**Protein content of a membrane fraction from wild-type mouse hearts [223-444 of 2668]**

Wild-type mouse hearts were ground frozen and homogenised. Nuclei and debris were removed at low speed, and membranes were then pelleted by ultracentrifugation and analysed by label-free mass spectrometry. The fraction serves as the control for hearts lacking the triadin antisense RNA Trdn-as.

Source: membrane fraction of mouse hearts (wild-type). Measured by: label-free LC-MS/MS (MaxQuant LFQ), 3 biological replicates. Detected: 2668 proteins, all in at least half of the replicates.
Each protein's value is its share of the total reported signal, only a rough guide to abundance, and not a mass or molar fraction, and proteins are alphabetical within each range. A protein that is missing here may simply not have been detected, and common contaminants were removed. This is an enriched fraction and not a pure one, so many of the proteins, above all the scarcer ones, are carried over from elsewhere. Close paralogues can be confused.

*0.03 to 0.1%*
* Abcb8 | usual location: mitochondrion
* Acaa1a/Acaa1b | usual location: peroxisome
* Acad12
* Acot13 | usual location: cytoplasm and cytosol
* Acot2 | usual location: mitochondrion
* Acot9/Acot10 | usual location: mitochondrion
* Acss1 | usual location: mitochondrion
* Ak2 | usual location: mitochondrion
* Akr1b1 | usual location: cytoplasm
* Aldh2 | usual location: mitochondrion
* Aldh6a1 | usual location: mitochondrion
* Anxa2 | usual location: secreted and extracellular space
* Ap3b1 | usual location: cytoplasmic vesicle and clathrin-coated vesicle membrane
* Apoa1 | usual location: secreted
* Apoa2 | usual location: secreted
* Apoc1 | usual location: secreted
* Apool | usual location: mitochondrion
* Armc1 | usual location: cytoplasm and mitochondrion
* Atad1 | usual location: mitochondrion and peroxisome
* Atp1a2 | usual location: membrane and cell membrane
* Atp1b3 | usual location: apical cell membrane and basolateral cell membrane
* Auh | usual location: mitochondrion
* Bcam | usual location: cell membrane
* Bckdk | usual location: mitochondrion
* Bcl2l13 | usual location: mitochondrion
* Bri3bp | usual location: mitochondrion
* Brpf1 | usual location: nucleus and chromosome
* Calm3/Calm2/Calm1/… | usual location: cytoplasm and cytoskeleton
* Calr | usual location: endoplasmic reticulum and cytoplasm
* Canx | usual location: endoplasmic reticulum and mitochondrion
* Cavin2 | usual location: cytoplasm and cytosol
* Cavin4 | usual location: cytoplasm and myofibril
* Ccdc90b | usual location: mitochondrion
* Cd81 | usual location: cell membrane and basolateral cell membrane
* Cdc42 | usual location: cell membrane and midbody
* Cdh13 | usual location: cell membrane and cytoplasm
* Ces1d | usual location: endoplasmic reticulum and cytoplasm
* Cisd3 | usual location: mitochondrion
* Cmc2 | usual location: mitochondrion
* Coa3 | usual location: mitochondrion
* Col6a1 | usual location: secreted and extracellular space
* Col6a2 | usual location: secreted and extracellular space
* Col6a3
* Coq10a
* Coq3 | usual location: mitochondrion
* Coq6 | usual location: mitochondrion and Golgi
* Coq8a | usual location: mitochondrion
* Coq9 | usual location: mitochondrion
* Cox20 | usual location: mitochondrion
* Crat | usual location: endoplasmic reticulum and peroxisome
* Ctnna2 | usual location: cell membrane and cytoplasm
* Ctsb | usual location: lysosome and melanosome
* Cyb5b | usual location: mitochondrion
* Cyb5r3 | usual location: endoplasmic reticulum and mitochondrion
* Dcn | usual location: secreted and extracellular space
* Des | usual location: cytoplasm and myofibril
* Dnajc11 | usual location: mitochondrion
* Ech1 | usual location: mitochondrion and peroxisome
* Eci2 | usual location: mitochondrion and peroxisome
* Eef1a1 | usual location: cytoplasm and nucleus
* Eif3a | usual location: cytoplasm and cytoskeleton
* Ephx1 | usual location: microsome membrane and endoplasmic reticulum
* Fam162a | usual location: mitochondrion
* Fbn1 | usual location: secreted and extracellular space
* Fech | usual location: mitochondrion
* Fis1 | usual location: mitochondrion and peroxisome
* Ftl1 | usual location: cytoplasm and cytoplasmic vesicle
* Ghitm | usual location: mitochondrion
* Gja1 | usual location: cell membrane and cell junction
* Gnai2 | usual location: cytoplasm and cytoskeleton
* Gnb2 | usual location: cytoplasm and perinuclear region
* Gng12 | usual location: cell membrane
* Gng5 | usual location: cell membrane
* Got1 | usual location: cytoplasm
* Gpi | usual location: cytoplasm and secreted
* Gpx4 | usual location: mitochondrion and cytoplasm
* Gstk1 | usual location: mitochondrion
* Gstm1 | usual location: cytoplasm
* H2bc14/H2bc9/H2bc4/… | usual location: nucleus and chromosome
* Hhatl | usual location: endoplasmic reticulum
* Hibadh | usual location: mitochondrion
* Hk2 | usual location: mitochondrion and cytoplasm
* Hrc
* Hsdl2 | usual location: peroxisome and mitochondrion
* Hsp90ab1 | usual location: cytoplasm and melanosome
* Hsp90b1 | usual location: endoplasmic reticulum and sarcoplasmic reticulum lumen
* Hspb1 | usual location: cytoplasm and nucleus
* Hspb6 | usual location: cytoplasm and nucleus
* Hspe1 | usual location: mitochondrion
* Ighg2c | usual location: secreted
* Ivd | usual location: mitochondrion
* Lamtor5 | usual location: lysosome and cytoplasm
* Lman1 | usual location: endoplasmic reticulum and Golgi
* Lnpep | usual location: cell membrane and endomembrane system
* Lonp1 | usual location: mitochondrion
* Lpl | usual location: cell membrane and secreted
* Lrpprc | usual location: mitochondrion and nucleus
* Macrod1 | usual location: nucleus
* Maob | usual location: mitochondrion
* Mapt
* Mccc1 | usual location: mitochondrion
* Mccc2 | usual location: mitochondrion
* Micos13 | usual location: mitochondrion
* Mrpl12 | usual location: mitochondrion
* Mrpl46 | usual location: mitochondrion
* Mrps10 | usual location: mitochondrion
* Msn | usual location: cell membrane and cytoplasm
* mt-Nd2 | usual location: mitochondrion
* Mtatp6 | usual location: mitochondrion
* Mtnd1 | usual location: mitochondrion
* Mvp | usual location: cytoplasm and nucleus
* Myh9 | usual location: cytoplasm and cytoskeleton
* Myl2 | usual location: cytoplasm and myofibril
* Myl6
* Myl9 | usual location: cytoplasm and cytoskeleton
* Myzap | usual location: cytoplasm and cytoskeleton
* Ndufa11 | usual location: mitochondrion
* Ndufaf4 | usual location: mitochondrion and membrane
* Ndufv3
* Ociad1 | usual location: endosome
* Opa1 | usual location: mitochondrion
* Opa3 | usual location: mitochondrion
* Oxct1 | usual location: mitochondrion
* P4hb | usual location: endoplasmic reticulum and melanosome
* Pcca | usual location: mitochondrion
* Pccb | usual location: mitochondrion
* Pdia3 | usual location: endoplasmic reticulum and melanosome
* Pdia6 | usual location: endoplasmic reticulum and cell membrane
* Pgk1 | usual location: cytoplasm and cytosol
* Ppia | usual location: cytoplasm and secreted
* Ppib | usual location: endoplasmic reticulum and melanosome
* Ppif | usual location: mitochondrion
* Prdx2 | usual location: cytoplasm
* Prdx3 | usual location: mitochondrion and cytoplasm
* Prdx5 | usual location: mitochondrion and cytoplasm
* Psap
* Pygm
* Qrsl1 | usual location: mitochondrion
* Rab10 | usual location: cytoplasmic vesicle membrane and Golgi
* Rab11b | usual location: recycling endosome membrane and cytoplasmic vesicle
* Rab14 | usual location: recycling endosome and early endosome membrane
* Rab7a | usual location: cytoplasmic vesicle and phagosome membrane
* Rac1/Rac3 | usual location: cell membrane and melanosome
* Rpl10/Rpl10l | usual location: cytoplasm
* Rpl10a | usual location: cytoplasm
* Rpl12 | usual location: cytoplasm
* Rpl13 | usual location: cytoplasm
* Rpl13a | usual location: cytoplasm
* Rpl15 | usual location: cytoplasm
* Rpl17 | usual location: cytoplasm
* Rpl18 | usual location: cytoplasm and cytosol
* Rpl18a | usual location: cytoplasm
* Rpl19 | usual location: cytoplasm
* Rpl24 | usual location: cytoplasm
* Rpl26 | usual location: cytoplasm
* Rpl27 | usual location: cytoplasm and cytosol
* Rpl27a | usual location: cytoplasm
* Rpl28 | usual location: cytoplasm
* Rpl30 | usual location: cytoplasm
* Rpl31 | usual location: cytoplasm
* Rpl35 | usual location: cytoplasm
* Rpl3l
* Rpl4 | usual location: cytoplasm
* Rpl7 | usual location: cytoplasm
* Rplp0 | usual location: nucleus and cytoplasm
* Rplp2
* Rps10 | usual location: cytoplasm and nucleus
* Rps11 | usual location: cytoplasm and nucleus
* Rps14 | usual location: cytoplasm and nucleus
* Rps15a | usual location: cytoplasm and nucleus
* Rps17 | usual location: cytoplasm and nucleus
* Rps18 | usual location: cytoplasm
* Rps19 | usual location: cytoplasm and nucleus
* Rps2 | usual location: cytoplasm and nucleus
* Rps20 | usual location: cytoplasm
* Rps23 | usual location: cytoplasm and cytosol
* Rps25 | usual location: cytoplasm
* Rps27a | usual location: cytoplasm and nucleus
* Rps3a | usual location: cytoplasm and nucleus
* Rps4x | usual location: cytoplasm and nucleus
* Rps6 | usual location: cytoplasm and nucleus
* Rps9 | usual location: cytoplasm and nucleus
* Rtn2 | usual location: endoplasmic reticulum and sarcoplasmic reticulum membrane
* Ryr2 | usual location: sarcoplasmic reticulum membrane
* S100a10
* Scp2 | usual location: cytoplasm and peroxisome
* Serpina1c/Serpina1a | usual location: secreted
* Slc16a1 | usual location: cell membrane and basolateral cell membrane
* Slc25a42 | usual location: mitochondrion
* Slc2a4 | usual location: cell membrane and endomembrane system
* Slc4a1 | usual location: cell membrane and basolateral cell membrane
* Slc8a1 | usual location: cell membrane
* Slc9a9 | usual location: late endosome membrane and cell membrane
* Slirp | usual location: mitochondrion and nucleus
* Sptan1
* Sptbn1 | usual location: cytoplasm and cytoskeleton
* Sqor | usual location: mitochondrion
* Ssbp1 | usual location: mitochondrion
* Stom | usual location: cell membrane and cytoplasm
* Stx12 | usual location: endosome membrane and Golgi
* Tcp1 | usual location: cytoplasm and cytosol
* Tf | usual location: secreted
* Timm13 | usual location: mitochondrion
* Timm8a1 | usual location: mitochondrion
* Timm9 | usual location: mitochondrion
* Tmed10 | usual location: endoplasmic reticulum and Golgi
* Tmem14c | usual location: mitochondrion
* Tmem256 | usual location: membrane
* Tmsb4x | usual location: cytoplasm and cytoskeleton
* Tnnc1
* Tomm20 | usual location: mitochondrion
* Tomm22 | usual location: mitochondrion
* Tomm40 | usual location: mitochondrion
* Tpm1 | usual location: cytoplasm and cytoskeleton
* Tuba1b | usual location: cytoplasm and cytoskeleton
* Tufm | usual location: mitochondrion
* Txn | usual location: nucleus and cytoplasm
* Ube2n | usual location: nucleus and cytoplasm
* Vapb | usual location: endoplasmic reticulum
* Vcp | usual location: cytoplasm and cytosol
* Ywhae | usual location: nucleus and cytoplasm
* Ywhag | usual location: cytoplasm and cytosol